**Hyaluronidase-5 (Hyal5) in Mus musculus**

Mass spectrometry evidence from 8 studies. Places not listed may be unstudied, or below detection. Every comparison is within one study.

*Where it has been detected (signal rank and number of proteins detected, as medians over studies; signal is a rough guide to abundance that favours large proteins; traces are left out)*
* sperm	rank 410 of 4200 (3 studies, 320 to 660)
* testis	rank 3600 of 5900 (3 studies, 2600 to 4100)

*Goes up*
* round spermatids vs late diplotene spermatocytes — sorted male germ cells from mouse testis — quantified only in Round spermatids (n=3)

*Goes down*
* Tmem232 knockout vs wild type — sperm from the cauda epididymis of 8-week-old male mice — 2.7x (n=3)